**PC 18:2_16:1**

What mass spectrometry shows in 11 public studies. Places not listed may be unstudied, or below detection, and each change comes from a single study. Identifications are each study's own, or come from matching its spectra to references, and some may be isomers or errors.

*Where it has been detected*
  blood plasma (Homo sapiens) | 3 studies
  blood serum (Homo sapiens) | 1 study
  umbilical cord blood plasma (Homo sapiens) | 1 study
  MCF-7 cells (Homo sapiens) | 1 study
  T-47D cells (Homo sapiens) | 1 study
  A549 cells (Homo sapiens) | 1 study
  bone marrow-derived macrophages (Mus musculus) | 1 study
  liver (Mus musculus) | 1 study
  CD8+ T cells (Mus musculus) | 1 study
  white adipose tissue (Myotis lucifugus) | 1 study

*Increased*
  bone marrow-derived macrophages from male C57BL/6J mice; acetylated LDL preload vs untreated: 5.9-fold (n=4)
  bone marrow-derived macrophages from male C57BL/6J mice; TLR2 ligand (48 h) vs untreated: 2.4-fold (n=4)
  bone marrow-derived macrophages from male C57BL/6J mice; TLR4 ligand (48 h) vs untreated: 1.7-fold (n=4)
  bone marrow-derived macrophages from male C57BL/6J mice; TLR7 ligand (48 h) vs untreated: 2.7-fold (n=4); this study has 5 more such comparisons
  bone marrow-derived macrophages differentiated in culture from C57BL/6J mice; TLR7 ligand (24 h) vs untreated: 1.7-fold (n=4)
  bone marrow-derived macrophages differentiated in culture from C57BL/6J mice; TLR9 ligand (24 h) vs untreated: 1.6-fold (n=4)
  bone marrow-derived macrophages differentiated in culture from C57BL/6J mice; TLR2 ligand (48 h) vs untreated: 1.8-fold (n=4)
  bone marrow-derived macrophages differentiated in culture from C57BL/6J mice; TLR7 ligand (48 h) vs untreated: 2.6-fold (n=4)
  bone marrow-derived macrophages differentiated in culture from C57BL/6J mice; TLR9 ligand (48 h) vs untreated: 2.1-fold (n=4)
  bone marrow-derived macrophages from C57BL/6J mice; TLR2 ligand (48 h) vs untreated, wild type: 1.9-fold (n=4)
  bone marrow-derived macrophages from C57BL/6J mice; TLR2 ligand (48 h) vs untreated, TRIF knockout: 1.7-fold (n=4)
  bone marrow-derived macrophages from C57BL/6J mice; TLR3 ligand (48 h) vs untreated, TRIF knockout: 1.6-fold (n=4)
  bone marrow-derived macrophages from C57BL/6J mice; TLR4 ligand (48 h) vs untreated, TRIF knockout: 1.7-fold (n=3)
  bone marrow-derived macrophages from C57BL/6J mice; TLR2 ligand (48 h) vs untreated: 1.5-fold (n=4)
  bone marrow-derived macrophages from C57BL/6J mice; TLR7 ligand (48 h) vs untreated: 1.5-fold (n=4)
  bone marrow-derived macrophages from C57BL/6J mice, IFNAR knockout; interferon-gamma vs untreated, in IFNAR knockout cells: 1.7-fold (n=4)
  human T-47D breast cancer cells; palbociclib (200 nM, 7 days) vs DMSO: 1.7-fold (n=4)
  human T-47D breast cancer cells; giredestrant plus palbociclib (7 days) vs DMSO: 1.6-fold (n=4)

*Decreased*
  bone marrow-derived macrophages from C57BL/6J mice, IFNAR knockout; TLR4 ligand plus interferon-gamma vs untreated, in IFNAR knockout cells: 1.9-fold (n=4)
  activated splenic naive CD8+ T cells from male C57BL/6J mice, cultured with anti-CD3, anti-CD28 and IL-2 for 24 h; G6pd knockout vs G6pd control: 5-fold (n=3)